== TG 18:2_35:2 ==

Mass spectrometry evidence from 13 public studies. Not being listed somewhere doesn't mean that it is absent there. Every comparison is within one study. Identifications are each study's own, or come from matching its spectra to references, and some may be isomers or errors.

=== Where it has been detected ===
• blood plasma (Homo sapiens): 4 studies
• blood serum (Homo sapiens): 1 study
• umbilical cord blood plasma (Homo sapiens): 1 study
• MCF-7 cells (Homo sapiens): 1 study
• T-47D cells (Homo sapiens): 1 study
• feces (Homo sapiens): 1 study
• A549 cells (Homo sapiens): 1 study
• bone marrow-derived macrophages (Mus musculus): 1 study
• blood plasma (Mus musculus): 1 study
• liver (Mus musculus): 1 study
• liver (Rattus norvegicus): 1 study

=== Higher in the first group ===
• plasma of mice bearing A375 human melanoma xenografts; long-chain triglyceride ketogenic diet vs control diet: 1.9x (n=11)
• plasma of mice bearing A375 human melanoma xenografts; LCT-MCT ketogenic diet vs control diet: 1.8x (n=10)
• plasma of mice bearing WM3000 human melanoma xenografts; long-chain triglyceride ketogenic diet vs control diet: 2.4x (n=12)
• plasma of mice bearing WM3000 human melanoma xenografts; LCT-MCT ketogenic diet vs control diet: 2.4x (n=12)
• plasma of mice bearing WM47 human melanoma xenografts; long-chain triglyceride ketogenic diet vs control diet: 1.9x (n=7)
• bone marrow-derived macrophages from male C57BL/6J mice; acetylated LDL preload vs untreated: 6.9x (n=4)
• bone marrow-derived macrophages from male C57BL/6J mice; TLR3 ligand (48 h) vs untreated: 3x (n=4)
• bone marrow-derived macrophages from male C57BL/6J mice; TLR4 ligand (48 h) vs untreated: 3.8x (n=4)
• bone marrow-derived macrophages from male C57BL/6J mice; TLR7 ligand (48 h) vs untreated: 1.6x (n=4); this study has 5 more such comparisons
• bone marrow-derived macrophages differentiated in culture from C57BL/6J mice; TLR3 ligand (24 h) vs untreated: 1.9x (n=4)
• bone marrow-derived macrophages differentiated in culture from C57BL/6J mice; TLR4 ligand (24 h) vs untreated: 1.6x (n=4)
• bone marrow-derived macrophages differentiated in culture from C57BL/6J mice; TLR3 ligand (48 h) vs untreated: 2.5x (n=4)
• bone marrow-derived macrophages differentiated in culture from C57BL/6J mice; TLR4 ligand (48 h) vs untreated: 2x (n=4)
• bone marrow-derived macrophages differentiated in culture from C57BL/6J mice; TLR7 ligand (48 h) vs untreated: 1.7x (n=4)
• bone marrow-derived macrophages from C57BL/6J mice; TLR3 ligand (48 h) vs untreated, wild type: 2x (n=3)
• bone marrow-derived macrophages from C57BL/6J mice; TLR4 ligand (48 h) vs untreated, wild type: 2x (n=4)
• bone marrow-derived macrophages from C57BL/6J mice; TLR3 ligand (48 h) vs untreated: 3x (n=4)
• bone marrow-derived macrophages from C57BL/6J mice; TLR4 ligand (48 h) vs untreated: 2x (n=4)
• bone marrow-derived macrophages from C57BL/6J mice; TLR7 ligand (48 h) vs untreated: 1.9x (n=4)
• bone marrow-derived macrophages from C57BL/6J mice; TLR4 ligand (48 h) vs untreated, in MyD88 knockout: 1.8x (n=4)
• bone marrow-derived macrophages from C57BL/6J mice, wild-type; interferon-gamma vs untreated: 1.6x (n=4)
• bone marrow-derived macrophages from C57BL/6J mice, wild-type; TLR3 ligand vs untreated: 2.3x (n=4)
• bone marrow-derived macrophages from C57BL/6J mice, wild-type; TLR4 ligand vs untreated: 1.8x (n=4)
• bone marrow-derived macrophages from C57BL/6J mice, wild-type; TLR4 ligand plus interferon-gamma vs untreated: 2.6x (n=4)
• bone marrow-derived macrophages from C57BL/6J mice, IFNAR knockout; TLR4 ligand plus interferon-gamma vs untreated, in IFNAR knockout cells: 2.5x (n=4)
• human MCF-7 breast cancer cells; giredestrant (1 nM, 7 days) vs DMSO: 1.6x (n=4)
• human MCF-7 breast cancer cells; giredestrant plus palbociclib (7 days) vs DMSO: 3.3x (n=4)